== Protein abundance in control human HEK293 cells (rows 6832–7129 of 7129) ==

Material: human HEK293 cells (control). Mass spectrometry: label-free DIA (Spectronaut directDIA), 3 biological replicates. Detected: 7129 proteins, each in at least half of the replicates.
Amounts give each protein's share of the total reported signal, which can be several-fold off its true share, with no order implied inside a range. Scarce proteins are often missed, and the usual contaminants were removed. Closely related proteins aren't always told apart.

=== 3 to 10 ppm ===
  ALAD – Delta-aminolevulinic acid dehydratase
  ANGEL1 – Protein angel homolog 1
  CDC7 – Cell division cycle 7-related protein kinase
  CECR2 – Chromatin remodeling regulator CECR2
  CHST10 – Carbohydrate sulfotransferase 10
  CLSTN3 – Calsyntenin-3
  EPHX2 – Bifunctional epoxide hydrolase 2
  FAM174A – Membrane protein FAM174A
  FAM76A – Protein FAM76A
  FZD3 – Frizzled-3
  GNPTAB – N-acetylglucosamine-1-phosphotransferase subunits alpha/beta
  GPRIN3 – G protein-regulated inducer of neurite outgrowth 3
  OARD1 – ADP-ribose glycohydrolase OARD1
  PIAS1 – E3 SUMO-protein ligase PIAS1
  PRKAB2 – 5'-AMP-activated protein kinase subunit beta-2
  PUS7L – Pseudouridylate synthase PUS7L
  QSER1 – Glutamine and serine-rich protein 1
  RIC1 – Guanine nucleotide exchange factor subunit RIC1
  ROBO2 – Roundabout homolog 2
  RPS6KB2 – Ribosomal protein S6 kinase beta-2
  RYBP – RING1 and YY1-binding protein
  SDHAF3 – Succinate dehydrogenase assembly factor 3, mitochondrial
  SECISBP2 – Selenocysteine insertion sequence-binding protein 2
  SENP7 – Sentrin-specific protease 7
  SLC25A30 – Kidney mitochondrial carrier protein 1
  SLC29A2 – Equilibrative nucleoside transporter 2
  SLF2 – SMC5-SMC6 complex localization factor protein 2
  THEM4 – Acyl-coenzyme A thioesterase THEM4
  TRMT10A – tRNA methyltransferase 10 homolog A
  TUT1 – Speckle targeted PIP5K1A-regulated poly(A) polymerase
  UBXN2A – UBX domain-containing protein 2A
  ZHX1 – Zinc fingers and homeoboxes protein 1
  ZNF131 – Zinc finger protein 131

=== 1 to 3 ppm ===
  ACAD10 – Acyl-CoA dehydrogenase family member 10
  ADGRA3 – Adhesion G protein-coupled receptor A3
  AFAP1 – Actin filament-associated protein 1
  AGFG2 – Arf-GAP domain and FG repeat-containing protein 2
  AGTPBP1 – Cytosolic carboxypeptidase 1
  AK5 – Adenylate kinase isoenzyme 5
  AMD1 – S-adenosylmethionine decarboxylase proenzyme
  ANKRD16 – Ankyrin repeat domain-containing protein 16
  ANKRD39 – Ankyrin repeat domain-containing protein 39
  ARHGAP27 – Rho GTPase-activating protein 27
  ARHGEF17 – Rho guanine nucleotide exchange factor 17
  ARHGEF28 – Rho guanine nucleotide exchange factor 28
  ARHGEF5 – Rho guanine nucleotide exchange factor 5
  ARL13B – ADP-ribosylation factor-like protein 13B
  ASH1L – Histone-lysine N-methyltransferase ASH1L
  ASL – Argininosuccinate lyase
  ATG4A – Cysteine protease ATG4A
  BEND7 – BEN domain-containing protein 7
  BNIP2 – BCL2/adenovirus E1B 19 kDa protein-interacting protein 2
  CAMSAP2 – Calmodulin-regulated spectrin-associated protein 2
  CARMIL2 – Capping protein, Arp2/3 and myosin-I linker protein 2
  CCDC14 – Coiled-coil domain-containing protein 14
  CCDC8 – Coiled-coil domain-containing protein 8
  CDK19 – Cyclin-dependent kinase 19
  CENPN – Centromere protein N
  CEP112 – Centrosomal protein of 112 kDa
  CEP120 – Centrosomal protein of 120 kDa
  CEP128 – Centrosomal protein of 128 kDa
  CEP170B – Centrosomal protein of 170 kDa protein B
  CEP290 – Centrosomal protein of 290 kDa
  CEP68 – Centrosomal protein of 68 kDa
  CFAP410 – Cilia- and flagella-associated protein 410
  CHML – Rab proteins geranylgeranyltransferase component A 2
  CINP – Cyclin-dependent kinase 2-interacting protein
  CLYBL – Citramalyl-CoA lyase, mitochondrial
  CNTNAP1 – Contactin-associated protein 1
  COP1 – E3 ubiquitin-protein ligase COP1
  COQ10B – Coenzyme Q-binding protein COQ10 homolog B, mitochondrial
  CRIP2 – Cysteine-rich protein 2
  CSNK1G1 – Casein kinase I isoform gamma-1
  CXCR4 – C-X-C chemokine receptor type 4
  CXXC1 – CXXC-type zinc finger protein 1
  CYP2J2 – Cytochrome P450 2J2
  DAP – Death-associated protein 1
  DAPK1 – Death-associated protein kinase 1
  DCAF15 – DDB1- and CUL4-associated factor 15
  DENND6A – Protein DENND6A
  DHRS1 – Dehydrogenase/reductase SDR family member 1
  DNAJB2 – DnaJ homolog subfamily B member 2
  DNAJB9 – DnaJ homolog subfamily B member 9
  DOCK4 – Dedicator of cytokinesis protein 4
  DOCK8 – Dedicator of cytokinesis protein 8
  E2F3 – Transcription factor E2F3
  E4F1 – Transcription factor E4F1
  EFNB3 – Ephrin-B3
  ELF1 – ETS-related transcription factor Elf-1
  ELOVL2 – Very long chain fatty acid elongase 2
  ELP4 – Elongator complex protein 4
  EME1 – Structure-specific endonuclease subunit EME1
  EML3 – Echinoderm microtubule-associated protein-like 3
  ENTPD6 – Ectonucleoside triphosphate diphosphohydrolase 6
  EP400P1 – Putative EP400-like protein
  EPHX4 – Epoxide hydrolase 4
  FAAH – Fatty-acid amide hydrolase 1
  FAM118A – Protein FAM118A
  FAM221A – Protein FAM221A
  FAM83D – Protein FAM83D
  FAM83H – Protein FAM83H
  FEZ2 – Fasciculation and elongation protein zeta-2
  FHIP2B – FHF complex subunit HOOK-interacting protein 2B
  FLNC – Filamin-C
  FOXJ3 – Forkhead box protein J3
  GALK2 – N-acetylgalactosamine kinase
  GALNT14 – Polypeptide N-acetylgalactosaminyltransferase 14
  GALNT4 – Polypeptide N-acetylgalactosaminyltransferase 4
  GATM – Glycine amidinotransferase, mitochondrial
  GBA2 – Non-lysosomal glucosylceramidase
  GDPGP1 – GDP-D-glucose phosphorylase 1
  GPBP1L1 – Vasculin-like protein 1
  GUCY1B1 – Guanylate cyclase soluble subunit beta-1
  HDAC5 – Histone deacetylase 5
  HERPUD2 – Homocysteine-responsive endoplasmic reticulum-resident ubiquitin-like domain member 2 protein
  HIGD2A – HIG1 domain family member 2A, mitochondrial
  HIVEP2 – Transcription factor HIVEP2
  HLA-DPA1 – HLA class II histocompatibility antigen, DP alpha 1 chain
  HOXD11 – Homeobox protein Hox-D11
  HSPG2 – Basement membrane-specific heparan sulfate proteoglycan core protein
  HYCC2 – Hyccin 2
  ICE2 – Little elongation complex subunit 2
  IDS – Iduronate 2-sulfatase
  IFRD1 – Interferon-related developmental regulator 1
  IFT46 – Intraflagellar transport protein 46 homolog
  INO80B – INO80 complex subunit B
  INPP5A – Inositol polyphosphate-5-phosphatase A
  ITFG2 – KICSTOR complex protein ITFG2
  ITPKA – Inositol-trisphosphate 3-kinase A
  JMJD1C – Probable JmjC domain-containing histone demethylation protein 2C
  JMJD4 – 2-oxoglutarate and iron-dependent oxygenase JMJD4
  KANK2 – KN motif and ankyrin repeat domain-containing protein 2
  KDM4B – Lysine-specific demethylase 4B
  KDM6B – Lysine-specific demethylase 6B
  KHNYN – Protein KHNYN
  KIF13A – Kinesin-like protein KIF13A
  KIF13B – Kinesin-like protein KIF13B
  KIF16B – Kinesin-like protein KIF16B
  KLF12 – Krueppel-like factor 12
  KPTN – KICSTOR complex protein kaptin
  LRP12 – Low-density lipoprotein receptor-related protein 12
  LRRC8B – Volume-regulated anion channel subunit LRRC8B
  LTBP1 – Latent-transforming growth factor beta-binding protein 1
  LZTR1 – Leucine-zipper-like transcriptional regulator 1
  MAGED1 – Melanoma-associated antigen D1
  MAP3K21 – Mitogen-activated protein kinase kinase kinase 21
  MAP3K6 – Mitogen-activated protein kinase kinase kinase 6
  MAP4K3 – Mitogen-activated protein kinase kinase kinase kinase 3
  MAP9 – Microtubule-associated protein 9
  MAPK7 – Mitogen-activated protein kinase 7
  MARF1 – Meiosis regulator and mRNA stability factor 1
  MB21D2 – Nucleotidyltransferase MB21D2
  MED13L – Mediator of RNA polymerase II transcription subunit 13-like
  MEF2A – Myocyte-specific enhancer factor 2A
  MEF2D – Myocyte-specific enhancer factor 2D
  METAP1D – Methionine aminopeptidase 1D, mitochondrial
  MIB2 – E3 ubiquitin-protein ligase MIB2
  MICAL2 – [F-actin]-monooxygenase MICAL2
  MIER2 – Mesoderm induction early response protein 2
  MLLT3 – Protein AF-9
  MNT – Max-binding protein MNT
  MORC1 – MORC family CW-type zinc finger protein 1
  MRTFB – Myocardin-related transcription factor B
  NAA38 – N-alpha-acetyltransferase 38, NatC auxiliary subunit
  NADSYN1 – Glutamine-dependent NAD(+) synthetase
  NCOA3 – Nuclear receptor coactivator 3
  NEK1 – Serine/threonine-protein kinase Nek1
  NEK3 – Serine/threonine-protein kinase Nek3
  NETO2 – Neuropilin and tolloid-like protein 2
  NFIX – Nuclear factor 1 X-type
  NFX1 – Transcriptional repressor NF-X1
  NOTCH3 – Neurogenic locus notch homolog protein 3
  PALB2 – Partner and localizer of BRCA2
  PARP14 – Protein mono-ADP-ribosyltransferase PARP14
  PGAP1 – GPI inositol-deacylase
  PGR – Progesterone receptor
  PIP5K1C – Phosphatidylinositol 4-phosphate 5-kinase type-1 gamma
  PJA1 – E3 ubiquitin-protein ligase Praja-1
  PLXNA3 – Plexin-A3
  PMS2 – Mismatch repair endonuclease PMS2
  POLR2M – DNA-directed RNA polymerase II subunit GRINL1A
  PPCDC – Phosphopantothenoylcysteine decarboxylase
  PPFIA3 – Liprin-alpha-3
  PPP1R15B – Protein phosphatase 1 regulatory subunit 15B
  PROM1 – Prominin-1
  PRXL2B – Prostamide/prostaglandin F synthase
  PTOV1 – Prostate tumor-overexpressed gene 1 protein
  PTPN3 – Tyrosine-protein phosphatase non-receptor type 3
  RAB38 – Ras-related protein Rab-38
  RAB3A – Ras-related protein Rab-3A
  RAB9B – Ras-related protein Rab-9B
  RAD54L2 – Helicase ARIP4
  RALGPS2 – Ras-specific guanine nucleotide-releasing factor RalGPS2
  RAPGEF6 – Rap guanine nucleotide exchange factor 6
  RASA2 – Ras GTPase-activating protein 2
  RASSF5 – Ras association domain-containing protein 5
  REPIN1 – DNA-binding protein REPIN1
  RERE – Arginine-glutamic acid dipeptide repeats protein
  RFXANK – DNA-binding protein RFXANK
  RIPK1 – Receptor-interacting serine/threonine-protein kinase 1
  RMI1 – RecQ-mediated genome instability protein 1
  RNF168 – E3 ubiquitin-protein ligase RNF168
  RNF170 – E3 ubiquitin-protein ligase RNF170
  RPP25 – Ribonuclease P protein subunit p25
  RUSC1 – AP-4 complex accessory subunit RUSC1
  SAMD11 – Sterile alpha motif domain-containing protein 11
  SCYL3 – Protein-associating with the carboxyl-terminal domain of ezrin
  SEMA4D – Semaphorin-4D
  SENP5 – Sentrin-specific protease 5
  SESTD1 – SEC14 domain and spectrin repeat-containing protein 1
  SHROOM1 – Protein Shroom1
  SIK3 – Serine/threonine-protein kinase SIK3
  SKA1 – SKA complex subunit 1
  SKA2 – Spindle and kinetochore-associated protein 2
  SLC25A26 – Mitochondrial S-adenosylmethionine carrier protein
  SLC35B3 – Adenosine 3'-phospho 5'-phosphosulfate transporter 2
  SLX4IP – Protein SLX4IP
  SMARCAD1 – SWI/SNF-related matrix-associated actin-dependent regulator of chromatin subfamily A containing DEAD/H box 1
  SMIM1 – Small integral membrane protein 1
  SMIM13 – Small integral membrane protein 13
  SNX24 – Sorting nexin-24
  SP110 – Sp110 nuclear body protein
  SPTB – Spectrin beta chain, erythrocytic
  SS18L2 – SS18-like protein 2
  STARD3 – StAR-related lipid transfer protein 3
  TACC2 – Transforming acidic coiled-coil-containing protein 2
  TAF13 – Transcription initiation factor TFIID subunit 13
  TAFAZZIN – Tafazzin
  TATDN2 – 3'-5' RNA nuclease TATDN2
  TATDN3 – Deoxyribonuclease TATDN3
  TBC1D1 – TBC1 domain family member 1
  TBC1D22B – TBC1 domain family member 22B
  TBC1D25 – TBC1 domain family member 25
  TBCK – TBC domain-containing protein kinase-like protein
  TCEAL1 – Transcription elongation factor A protein-like 1
  TFEB – Transcription factor EB
  TFPT – TCF3 fusion partner
  TGFB1 – Transforming growth factor beta-1 proprotein
  TINF2 – TERF1-interacting nuclear factor 2
  TMEM102 – Transmembrane protein 102
  TMEM260 – Protein O-mannosyl-transferase TMEM260
  TOGARAM1 – TOG array regulator of axonemal microtubules protein 1
  TPST1 – Protein-tyrosine sulfotransferase 1
  TRAPPC10 – Trafficking protein particle complex subunit 10
  TRAPPC6A – Trafficking protein particle complex subunit 6A
  TRIM2 – Tripartite motif-containing protein 2
  TRIM47 – E3 ubiquitin-protein ligase TRIM47
  TRPM4 – Transient receptor potential cation channel subfamily M member 4
  TSPAN33 – Tetraspanin-33
  UBE2E3 – Ubiquitin-conjugating enzyme E2 E3
  UMAD1 – UBAP1-MVB12-associated (UMA)-domain containing protein 1
  USP32 – Ubiquitin carboxyl-terminal hydrolase 32
  VHL – von Hippel-Lindau disease tumor suppressor
  VNN1 – Pantetheinase
  WASF3 – Actin-binding protein WASF3
  ZDBF2 – DBF4-type zinc finger-containing protein 2
  ZFHX3 – Zinc finger homeobox protein 3
  ZFP30 – Zinc finger protein 30 homolog
  ZKSCAN1 – Zinc finger protein with KRAB and SCAN domains 1
  ZNF184 – Zinc finger protein 184
  ZNF234 – Zinc finger protein 234
  ZNF420 – Zinc finger protein 420
  ZNF460 – Zinc finger protein 460
  ZNF536 – Zinc finger protein 536
  ZNF689 – Zinc finger protein 689
  ZSCAN18 – Zinc finger and SCAN domain-containing protein 18
  ZSCAN21 – Zinc finger and SCAN domain-containing protein 21

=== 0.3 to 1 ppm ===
  APBB2 – Amyloid beta precursor protein binding family B member 2
  CASP8AP2 – CASP8-associated protein 2
  CCNE1 – G1/S-specific cyclin-E1
  CCNT2 – Cyclin-T2
  CDR2L – Cerebellar degeneration-related protein 2-like
  CEP152 – Centrosomal protein of 152 kDa
  CNTFR – Ciliary neurotrophic factor receptor subunit alpha
  DZIP1 – Cilium assembly protein DZIP1
  ENOSF1 – Mitochondrial enolase superfamily member 1
  EVI5L – EVI5-like protein
  GRK4 – G protein-coupled receptor kinase 4
  KCTD10 – BTB/POZ domain-containing adapter for CUL3-mediated RhoA degradation protein 3
  MARK4 – MAP/microtubule affinity-regulating kinase 4
  MLX – Max-like protein X
  PDPN – Podoplanin
  RASEF – Ras and EF-hand domain-containing protein
  SETX – Probable helicase senataxin
  SLC29A3 – Equilibrative nucleoside transporter 3
  SMUG1 – Single-strand selective monofunctional uracil DNA glycosylase
  STK33 – Serine/threonine-protein kinase 33
  TBX2 – T-box transcription factor TBX2
  UBXN2B – UBX domain-containing protein 2B
  WDFY3 – WD repeat and FYVE domain-containing protein 3
  WDR35 – WD repeat-containing protein 35
  ZNF217 – Zinc finger protein 217
  ZNF316 – Zinc finger protein 316
  ZNF33A – Zinc finger protein 33A
  ZNF567 – Zinc finger protein 567

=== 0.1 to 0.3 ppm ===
  CCDC71L – Coiled-coil domain-containing protein 71L

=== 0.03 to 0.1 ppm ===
  EHBP1L1 – EH domain-binding protein 1-like protein 1
  SNX8 – Sorting nexin-8